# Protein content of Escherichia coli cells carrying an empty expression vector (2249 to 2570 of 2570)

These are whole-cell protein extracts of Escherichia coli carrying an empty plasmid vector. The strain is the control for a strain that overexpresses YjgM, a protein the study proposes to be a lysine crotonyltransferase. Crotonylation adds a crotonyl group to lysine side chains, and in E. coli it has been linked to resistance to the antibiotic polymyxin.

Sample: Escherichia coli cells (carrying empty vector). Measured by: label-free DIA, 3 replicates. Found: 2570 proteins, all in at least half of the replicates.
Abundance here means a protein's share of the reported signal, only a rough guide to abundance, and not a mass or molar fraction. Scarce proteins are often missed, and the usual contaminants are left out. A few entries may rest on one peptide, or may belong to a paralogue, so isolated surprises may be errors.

2249. Tryptophan biosynthesis protein TrpCF (trpC)	7.5 ppm
2250. Transcriptional repressor RcnR (rcnR)	7.5 ppm
2251. Putative carboxymethylenebutenolidase (ysgA)	7.4 ppm
2252. HTH-type transcriptional repressor NemR (nemR)	7.4 ppm
2253. Inner membrane protein YiaW (yiaW)	7.4 ppm, found in 2 of 3
2254. Quinolinate synthase (nadA)	7.4 ppm
2255. Macrodomain Ter protein (matP)	7.4 ppm
2256. Bifunctional NAD(P)H-hydrate repair enzyme Nnr (nnr)	7.4 ppm
2257. Uncharacterized protein YdcA (ydcA)	7.3 ppm
2258. Cation-efflux pump FieF (fieF)	7.3 ppm
2259. Aminodeoxychorismate lyase (pabC)	7.3 ppm
2260. Arsenate reductase (arsC)	7.2 ppm
2261. DNA-binding transcriptional activator MhpR (mhpR)	7.2 ppm
2262. Ammonium transporter AmtB (amtB)	7.2 ppm
2263. Phosphotransferase RcsD (rcsD)	7.2 ppm
2264. Exodeoxyribonuclease 10 (exoX)	7.2 ppm
2265. Isoaspartyl peptidase (iaaA)	7.2 ppm
2266. Multidrug resistance-like ATP-binding protein MdlA (mdlA)	7.2 ppm
2267. UPF0759 protein YecE (yecE)	7.2 ppm
2268. Phosphate transport system permease protein PstA (pstA)	7.1 ppm
2269. D-allose import ATP-binding protein AlsA (alsA)	7.1 ppm
2270. ATP-dependent dethiobiotin synthetase BioD 1 (bioD1)	7.1 ppm
2271. Ethanolamine ammonia-lyase small subunit (eutC)	7.1 ppm
2272. Maltose regulon regulatory protein MalI (malI)	7 ppm
2273. Pirin-like protein YhaK (yhaK)	7 ppm
2274. (S)-ureidoglycine aminohydrolase (allE)	7 ppm
2275. Uncharacterized ferredoxin-like protein YdhY (ydhY)	6.9 ppm
2276. Protein YibA (yibA)	6.9 ppm
2277. UPF0370 protein YpfN (ypfN)	6.9 ppm
2278. Uncharacterized oxidoreductase YghA (yghA)	6.9 ppm
2279. Transcriptional regulatory protein QseB (qseB)	6.8 ppm
2280. PTS system maltose-specific EIICB component (malX)	6.8 ppm
2281. Undecaprenyl-phosphate 4-deoxy-4-formamido-L-arabinose transferase (arnC)	6.8 ppm
2282. UPF0047 protein YjbQ (yjbQ)	6.8 ppm
2283. Flagellar protein FliT (fliT)	6.7 ppm
2284. Inner membrane protein YeeA (yeeA)	6.7 ppm
2285. Uncharacterized oxidoreductase YohF (yohF)	6.7 ppm
2286. N-glycosidase YbiA (ybiA)	6.7 ppm
2287. Bacterial microcompartment shell protein EutM (eutM)	6.7 ppm
2288. Arginine ABC transporter permease protein ArtM (artM)	6.6 ppm
2289. RNase E specificity factor CsrD (csrD)	6.6 ppm
2290. Oxygen-dependent choline dehydrogenase (betA)	6.6 ppm
2291. Cell division protein ZapC (zapC)	6.5 ppm
2292. Probable diguanylate cyclase DgcJ (dgcJ)	6.5 ppm
2293. Sulfate adenylyltransferase subunit 2 (cysD)	6.5 ppm
2294. Nuclease SbcCD subunit D (sbcD)	6.5 ppm
2295. Nickel transport system permease protein NikC (nikC)	6.5 ppm
2296. Fe(3+) dicitrate transport system permease protein FecD (fecD)	6.4 ppm
2297. Probable manganese efflux pump MntP (mntP)	6.4 ppm
2298. Surface composition regulator (glgS)	6.4 ppm
2299. Sensor protein RstB (rstB)	6.4 ppm
2300. Uncharacterized protein YgcP (ygcP)	6.4 ppm
2301. Membrane-bound lytic murein transglycosylase B (mltB)	6.4 ppm
2302. Uncharacterized protein YidB (yidB)	6.4 ppm
2303. Uncharacterized protein YbcH (ybcH)	6.3 ppm
2304. Putative basic amino acid antiporter YfcC (yfcC)	6.3 ppm
2305. Histidine/lysine/arginine/ornithine transport system permease protein HisM (hisM)	6.3 ppm
2306. Bacteriophage adsorption protein A (nfrA)	6.3 ppm
2307. Multidrug resistance-like ATP-binding protein MdlB (mdlB)	6.3 ppm
2308. Universal stress protein C (uspC)	6.3 ppm
2309. Cation efflux system protein CusC (cusC)	6.3 ppm
2310. Inner membrane protein YebZ (yebZ)	6.2 ppm
2311. 2-succinyl-6-hydroxy-2,4-cyclohexadiene-1-carboxylate synthase (menH)	6.2 ppm
2312. Glutamyl-tRNA reductase (hemA)	6.1 ppm
2313. Glycosyl hydrolase DigH (digH)	6.1 ppm
2314. Cytosine permease (codB)	6.1 ppm
2315. Methylglyoxal reductase YeaE (yeaE)	6.1 ppm
2316. Galactofuranose transporter ATP-binding protein YtfR (ytfR)	6.1 ppm
2317. Transposase InsE for insertion sequence IS3A (insE1/insE2/insE3/…)	6.1 ppm
2318. Probable cyclic di-GMP phosphodiesterase PdeA (pdeA)	6 ppm
2319. Uncharacterized protein YjdJ (yjdJ)	6 ppm
2320. N-succinylarginine dihydrolase (astB)	6 ppm
2321. Glutamate/aspartate import permease protein GltK (gltK)	6 ppm
2322. Putative DNA repair helicase RadD (radD)	6 ppm
2323. Uncharacterized protein YpeB (ypeB)	6 ppm
2324. L-fuculokinase (fucK)	5.9 ppm
2325. Entericidin A (ecnA)	5.9 ppm
2326. Probable dimethyl sulfoxide reductase chain YnfF (ynfF)	5.9 ppm
2327. Phosphate transport system permease protein PstC (pstC)	5.9 ppm
2328. Isopentenyl-diphosphate Delta-isomerase (idi)	5.9 ppm
2329. Acyl-coenzyme A dehydrogenase (fadE)	5.9 ppm
2330. Tyrosine-protein kinase etk (etk)	5.9 ppm
2331. HTH-type transcriptional regulator TreR (treR)	5.9 ppm
2332. Sensor histidine kinase YpdA (ypdA)	5.9 ppm
2333. Cadaverine/lysine antiporter (cadB)	5.9 ppm
2334. Lipoprotein BsmA (bsmA)	5.9 ppm
2335. Homoserine O-succinyltransferase (metAS)	5.9 ppm
2336. Acylphosphatase (yccX)	5.8 ppm
2337. Aldehyde dehydrogenase B (aldB)	5.8 ppm
2338. Thiol:disulfide interchange protein DsbE (dsbE)	5.8 ppm
2339. Uncharacterized protein YaeR (yaeR)	5.8 ppm
2340. 5-keto-4-deoxy-D-glucarate aldolase (garL)	5.7 ppm
2341. Bifunctional polymyxin resistance protein ArnA (arnA)	5.7 ppm
2342. ABC transporter arginine-binding protein 1 (artJ)	5.7 ppm
2343. Outer membrane lipoprotein Blc (blc)	5.7 ppm
2344. Entericidin B (ecnB)	5.7 ppm
2345. Uncharacterized HTH-type transcriptional regulator YnfL (ynfL)	5.7 ppm
2346. Thiazole synthase (thiG)	5.6 ppm
2347. DNA-cytosine methyltransferase (dcm)	5.6 ppm
2348. Aminoalkylphosphonate N-acetyltransferase (phnO)	5.6 ppm
2349. Ascorbate-specific PTS system EIIB component (ulaB)	5.6 ppm
2350. Acyl carrier protein phosphodiesterase (acpH)	5.6 ppm
2351. Fe(3+) dicitrate transport ATP-binding protein FecE (fecE)	5.6 ppm
2352. Cytoplasmic alpha-amylase (amyA)	5.6 ppm
2353. Phosphoethanolamine transferase EptA (eptA)	5.5 ppm
2354. Inner membrane protein YghB (yghB)	5.5 ppm
2355. Transcriptional activator CadC (cadC)	5.5 ppm
2356. Protein YceI (yceI)	5.4 ppm
2357. Transcriptional regulatory protein ZraR (zraR)	5.4 ppm
2358. Uncharacterized protein YdiH (ydiH)	5.4 ppm
2359. Glucarate dehydratase (gudD)	5.4 ppm
2360. Uncharacterized protein YhdN (yhdN)	5.3 ppm
2361. Prophage integrase IntS (intS)	5.3 ppm
2362. Uncharacterized protein YqeB (yqeB)	5.3 ppm
2363. Cyclic di-GMP binding protein BcsE (bcsE)	5.3 ppm
2364. Sensor histidine kinase DcuS (dcuS)	5.3 ppm
2365. Uncharacterized protein YjeJ (yjeJ)	5.3 ppm
2366. HTH-type transcriptional regulator PunR (punR)	5.2 ppm
2367. Inner membrane protein YhjD (yhjD)	5.2 ppm
2368. Uncharacterized ABC transporter permease YbbP (ybbP)	5.2 ppm
2369. Tellurite resistance protein TehA (tehA)	5.1 ppm
2370. Uncharacterized protein YdcH (ydcH)	5.1 ppm
2371. Uncharacterized Nudix hydrolase NudL (nudL)	5.1 ppm
2372. Acetyl-coenzyme A synthetase (acs)	5.1 ppm
2373. Guanine deaminase (guaD)	5.1 ppm
2374. Uncharacterized HTH-type transcriptional regulator YtfH (ytfH)	5.1 ppm
2375. Probable multidrug ABC transporter permease YbhS (ybhS)	5.1 ppm
2376. Type IV methyl-directed restriction enzyme EcoKMcrBC (mcrC)	5 ppm
2377. Xylulose kinase (xylB)	4.9 ppm
2378. Cytochrome c-type biogenesis protein CcmH (ccmH)	4.9 ppm
2379. Lhr helicase/uracil glycosylase (lhr)	4.8 ppm
2380. Trans-aconitate 2-methyltransferase (tam)	4.8 ppm
2381. Broad specificity amino-acid racemase YgeA (ygeA)	4.8 ppm
2382. Stationary phase-inducible protein CsiE (csiE)	4.8 ppm
2383. Bifunctional polyhydroxybutyrate synthase / ABC transporter periplasmic binding protein (ydcS)	4.8 ppm
2384. Methylmalonyl-CoA decarboxylase (scpB)	4.7 ppm
2385. L-serine dehydratase TdcG (tdcG)	4.7 ppm
2386. Endonuclease-1 (endA)	4.7 ppm
2387. Sensor protein KdpD (kdpD)	4.7 ppm
2388. HTH-type transcriptional regulator XynR (xynR)	4.7 ppm
2389. Replication restart protein PriC (priC)	4.7 ppm
2390. Probable D,D-dipeptide-binding periplasmic protein DdpA (ddpA)	4.7 ppm
2391. PTS system glucitol/sorbitol-specific EIIC component (srlA)	4.7 ppm
2392. PKHD-type hydroxylase YbiX (ybiX)	4.6 ppm
2393. RNA 2'-phosphotransferase (kptA)	4.6 ppm
2394. Glutathione transport system permease protein GsiC (gsiC)	4.6 ppm
2395. Probable phospholipid transport protein YdbH (ydbH)	4.6 ppm
2396. Trehalose-6-phosphate phosphatase (otsB)	4.6 ppm
2397. 6-phospho-beta-glucosidase AscB (ascB)	4.5 ppm
2398. Heme chaperone HemW (hemW)	4.5 ppm
2399. L-threonate dehydrogenase (ltnD)	4.5 ppm
2400. UDP-2,3-diacylglucosamine hydrolase (lpxH)	4.4 ppm
2401. Large ribosomal subunit protein bL31B (ykgM)	4.4 ppm
2402. Uncharacterized protein YbiI (ybiI)	4.4 ppm
2403. Constitutive lysine decarboxylase (ldcC)	4.3 ppm
2404. Ribosomal-protein-serine acetyltransferase (rimL)	4.2 ppm
2405. Sensor protein QseC (qseC)	4.2 ppm
2406. HTH-type transcriptional repressor ComR (comR)	4.2 ppm
2407. tRNA-binding protein YgjH (ygjH)	4.2 ppm
2408. 2-methylisocitrate lyase (prpB)	4.2 ppm
2409. 5,10-methylenetetrahydrofolate reductase (metF)	4.2 ppm
2410. UPF0181 protein YoaH (yoaH)	4.1 ppm
2411. Regulatory protein AtoC (atoC)	4.1 ppm
2412. Uncharacterized ABC transporter ATP-binding protein YejF (yejF)	4.1 ppm
2413. Sulfate adenylyltransferase subunit 1 (cysN)	4.1 ppm
2414. Phosphatidylglycerophosphatase B (pgpB)	4.1 ppm
2415. Uncharacterized protein YhcO (yhcO)	4.1 ppm
2416. Carbamoyltransferase HypF (hypF)	4 ppm
2417. Uncharacterized protein YhhL (yhhL)	4 ppm
2418. sn-glycerol-3-phosphate-binding periplasmic protein UgpB (ugpB)	4 ppm
2419. Macrolide export ATP-binding/permease protein MacB (macB)	3.9 ppm
2420. Phosphatidate cytidylyltransferase (cdsA)	3.9 ppm
2421. Uncharacterized zinc-type alcohol dehydrogenase-like protein YphC (yphC)	3.9 ppm
2422. Nuclease SbcCD subunit C (sbcC)	3.9 ppm
2423. DNA replication terminus site-binding protein (tus)	3.9 ppm
2424. Iron-sulfur cluster assembly protein SufA (sufA)	3.9 ppm
2425. Protease 2 (ptrB)	3.8 ppm
2426. Uncharacterized HTH-type transcriptional regulator YfiE (yfiE)	3.8 ppm
2427. Phosphomannomutase (manB)	3.8 ppm
2428. Acetyl esterase (aes)	3.8 ppm
2429. Alkaline phosphatase (phoA)	3.8 ppm
2430. Putative inorganic phosphate export protein YjbB (yjbB)	3.8 ppm
2431. ATP-dependent DNA helicase DinG (dinG)	3.7 ppm
2432. Putative membrane-bound redox modulator Alx (alx)	3.7 ppm
2433. 5-formyltetrahydrofolate cyclo-ligase (ygfA)	3.6 ppm
2434. Sensory histidine kinase/phosphatase NtrB (glnL)	3.6 ppm
2435. Inner membrane ABC transporter permease protein YejB (yejB)	3.6 ppm
2436. Uncharacterized protein YbiU (ybiU)	3.6 ppm
2437. Undecaprenyl phosphate-alpha-4-amino-4-deoxy-L-arabinose arabinosyl transferase (arnT)	3.6 ppm
2438. Carbohydrate diacid regulator (cdaR)	3.6 ppm
2439. 5-keto-D-gluconate 5-reductase (idnO)	3.6 ppm
2440. HTH-type transcriptional dual regulator CecR (cecR)	3.6 ppm
2441. HTH-type transcriptional regulator PuuR (puuR)	3.6 ppm
2442. Protein NrfD (nrfD)	3.6 ppm
2443. HTH-type transcriptional regulator RutR (rutR)	3.6 ppm
2444. Alkaline phosphatase isozyme conversion protein (iap)	3.5 ppm
2445. Zinc transporter ZupT (zupT)	3.4 ppm
2446. Uncharacterized isomerase YddE (yddE)	3.4 ppm
2447. Putative ankyrin repeat protein YahD (yahD)	3.4 ppm
2448. Maltodextrin glucosidase (malZ)	3.4 ppm
2449. Arginine N-succinyltransferase (astA)	3.3 ppm
2450. Multiphosphoryl transfer protein 1 (fryA)	3.3 ppm
2451. Alcohol dehydrogenase, propanol-preferring (adhP)	3.2 ppm
2452. CTP pyrophosphohydrolase (nudG)	3.2 ppm
2453. Uncharacterized protein YmgD (ymgD)	3.2 ppm
2454. Periplasmic protein CpxP (cpxP)	3.2 ppm
2455. Putative electron transport protein YsaA (ysaA)	3.1 ppm
2456. Probable zinc protease PqqL (pqqL)	3.1 ppm
2457. PTS system N,N'-diacetylchitobiose-specific EIIA component (chbA)	3.1 ppm
2458. Sensor histidine kinase CusS (cusS)	3.1 ppm
2459. Uncharacterized protein YjaA (yjaA)	3.1 ppm
2460. Uncharacterized protein YbcK (ybcK)	3 ppm
2461. 3-hydroxy-5-phosphonooxypentane-2,4-dione thiolase (lsrF)	3 ppm
2462. Epoxyqueuosine reductase (queG)	2.9 ppm
2463. Succinate dehydrogenase cytochrome b556 subunit (sdhC)	2.9 ppm
2464. Cysteine desulfuration protein SufE (sufE)	2.9 ppm
2465. Sodium/glutamate symporter (gltS)	2.8 ppm
2466. Esterase YqiA (yqiA)	2.8 ppm
2467. Ribosome-associated ATPase (rbbA)	2.8 ppm
2468. UPF0257 lipoprotein YnfC (ynfC)	2.8 ppm
2469. Cyclic di-GMP phosphodiesterase PdeR (pdeR)	2.8 ppm
2470. p-aminobenzoyl-glutamate hydrolase subunit A (abgA)	2.7 ppm
2471. Long-chain acyl-CoA thioesterase FadM (fadM)	2.6 ppm
2472. ABC transporter periplasmic-binding protein YphF (yphF)	2.6 ppm
2473. Anaerobic ribonucleoside-triphosphate reductase-activating protein (nrdG)	2.6 ppm
2474. Uncharacterized ABC transporter ATP-binding protein YbbA (ybbA)	2.6 ppm
2475. HTH-type transcriptional regulator GalS (galS)	2.5 ppm
2476. Probable aminoglycoside efflux pump (acrD)	2.5 ppm
2477. Superoxide dismutase [Cu-Zn] (sodC)	2.5 ppm
2478. 2-keto-3-deoxy-L-rhamnonate aldolase (rhmA)	2.5 ppm
2479. Acetolactate synthase isozyme 3 small subunit (ilvH)	2.4 ppm
2480. Histidine/lysine/arginine/ornithine transport system permease protein HisQ (hisQ)	2.4 ppm
2481. Uncharacterized protein YchH (ychH)	2.4 ppm
2482. DNA repair protein RecN (recN)	2.3 ppm
2483. HTH-type transcriptional regulator TdcA (tdcA)	2.3 ppm
2484. Molybdenum cofactor guanylyltransferase (mobA)	2.3 ppm
2485. Uncharacterized protein YegR (yegR)	2.2 ppm
2486. Putative lipoprotein YfiB (yfiB)	2.2 ppm
2487. Leucyl/phenylalanyl-tRNA--protein transferase (aat)	2.2 ppm
2488. Leu/Ile/Val-binding protein (livJ)	2.2 ppm
2489. sn-glycerol-3-phosphate import ATP-binding protein UgpC (ugpC)	2.1 ppm
2490. Acetolactate synthase isozyme 2 small subunit (ilvM)	2.1 ppm
2491. Uncharacterized protein YhhM (yhhM)	2 ppm
2492. Uncharacterized lipoprotein YfgH (yfgH)	2 ppm
2493. UPF0509 protein YciZ (yciZ)	2 ppm
2494. Sensor protein BasS (basS)	2 ppm
2495. Uncharacterized HTH-type transcriptional regulator YcjW (ycjW)	2 ppm
2496. Prophage integrase IntZ (intZ)	2 ppm
2497. Anti-adapter protein IraP (iraP)	2 ppm
2498. Divalent-cation tolerance protein CutA (cutA)	1.9 ppm
2499. Voltage-dependent anion channel-forming protein YneE (yneE)	1.9 ppm
2500. Inhibitor of g-type lysozyme (pliG)	1.9 ppm
2501. L-arabinose-binding periplasmic protein (araF)	1.8 ppm
2502. Uncharacterized protein YafS (yafS)	1.8 ppm
2503. Formate dehydrogenase H (fdhF)	1.8 ppm
2504. Succinylglutamate desuccinylase (astE)	1.8 ppm
2505. Phosphate starvation-inducible protein PsiF (psiF)	1.8 ppm
2506. Alpha-galactosidase (melA)	1.7 ppm
2507. Uncharacterized protein YcgB (ycgB)	1.7 ppm
2508. Probable L-ascorbate-6-phosphate lactonase UlaG (ulaG)	1.7 ppm
2509. Putative xanthine dehydrogenase FAD-binding subunit XdhB (xdhB)	1.7 ppm
2510. Probable multidrug ABC transporter permease YbhR (ybhR)	1.7 ppm
2511. Deoxyribodipyrimidine photo-lyase (phrB)	1.7 ppm
2512. Multiple antibiotic resistance protein MarA (marA)	1.6 ppm
2513. Transcriptional regulatory protein DpiA (dpiA)	1.6 ppm
2514. 6-phospho-beta-glucosidase (chbF)	1.6 ppm
2515. Uncharacterized protein YjiL (yjiL)	1.6 ppm
2516. p-hydroxybenzoic acid efflux pump subunit AaeA (aaeA)	1.6 ppm
2517. Putative O-antigen polymerase (wbbH)	1.5 ppm
2518. Flagellar hook-basal body complex protein FliE (fliE)	1.5 ppm
2519. Uncharacterized protein YbaP (ybaP)	1.5 ppm
2520. 4-aminobutyrate aminotransferase PuuE (puuE)	1.5 ppm
2521. Respiratory nitrate reductase 2 alpha chain (narZ)	1.5 ppm
2522. Galactarate dehydratase (L-threo-forming) (garD)	1.5 ppm
2523. Putative glutamate--cysteine ligase 2 (ybdK)	1.4 ppm
2524. DNA polymerase III subunit psi (holD)	1.4 ppm
2525. Glutaminase 1 (glsA1)	1.4 ppm
2526. Uncharacterized MFS-type transporter YfcJ (yfcJ)	1.4 ppm
2527. Hydrogenase-1 large chain (hyaB)	1.3 ppm
2528. Protein YfiR (yfiR)	1.3 ppm
2529. 6-phosphogluconate phosphatase (yieH)	1.3 ppm
2530. Ribonucleoside-diphosphate reductase 2 subunit beta (nrdF)	1.3 ppm
2531. L-aspartate oxidase (nadB)	1.3 ppm
2532. Aromatic amino acid transport protein AroP (aroP)	1.3 ppm
2533. HTH-type transcriptional regulator MetR (metR)	1.2 ppm
2534. Uncharacterized protein YadE (yadE)	1.2 ppm
2535. Hydroxamate siderophore receptor FhuE (fhuE)	1.2 ppm
2536. HTH-type transcriptional regulator SutR (sutR)	1.1 ppm
2537. 2-oxoadipate dioxygenase/decarboxylase (ydcJ)	1.1 ppm
2538. HTH-type transcriptional regulator YgaV (ygaV)	1.1 ppm, found in 2 of 3
2539. Excinuclease cho (cho)	1 ppm
2540. Probable chaperone-like protein YdbL (ydbL)	1 ppm
2541. Nitrate/nitrite sensor protein NarQ (narQ)	1 ppm
2542. 2,3-diketo-L-gulonate reductase (dlgD)	0.96 ppm
2543. Uncharacterized protein YdiZ (ydiZ)	0.96 ppm
2544. L-amino acid N-acetyltransferase AaaT (aaaT)	0.9 ppm
2545. Chitooligosaccharide deacetylase ChbG (chbG)	0.9 ppm
2546. N-acetyl-gamma-glutamyl-phosphate reductase (argC)	0.9 ppm
2547. Glutamate decarboxylase alpha (gadA)	0.89 ppm
2548. Cytochrome bo(3) ubiquinol oxidase subunit 3 (cyoC)	0.79 ppm
2549. D-galactonate dehydratase (dgoD)	0.71 ppm
2550. Regulatory protein SoxS (soxS)	0.71 ppm
2551. Cardiolipin synthase C (clsC)	0.68 ppm
2552. Glutathione-regulated potassium-efflux system ancillary protein KefG (kefG)	0.64 ppm
2553. Disulfide-bond oxidoreductase YfcG (yfcG)	0.62 ppm
2554. Protein YjiT (yjiT)	0.55 ppm, found in 2 of 3
2555. Probable transport protein HsrA (hsrA)	0.48 ppm
2556. Uncharacterized protein YjgL (yjgL)	0.47 ppm
2557. Uncharacterized protein YdhS (ydhS)	0.46 ppm
2558. Modulator of FtsH protease YccA (yccA)	0.38 ppm
2559. Gamma-aminobutyric acid permease (gabP)	0.29 ppm
2560. Molybdopterin-guanine dinucleotide biosynthesis adapter protein (mobB)	0.27 ppm, found in 2 of 3
2561. Zinc transporter ZitB (zitB)	0.24 ppm
2562. CRISPR system Cascade subunit CasA (casA)	0.21 ppm
2563. Inner membrane transport protein YdhP (ydhP)	0.17 ppm
2564. Pyrimidine 5'-nucleotidase YjjG (yjjG)	0.15 ppm, found in 2 of 3
2565. Uncharacterized protein YddH (yddH)	0.1 ppm, found in 2 of 3
2566. Putative galactitol utilization operon repressor (gatR)	0.089 ppm
2567. Protein TsgA (tsgA)	0.086 ppm
2568. Uncharacterized protein YfiL (yfiL)	0.028 ppm, found in 2 of 3
2569. L-arabinose isomerase (araA)	0.000077 ppm, found in 2 of 3
2570. Hydroxypyruvate isomerase (hyi)	0.000061 ppm, found in 2 of 3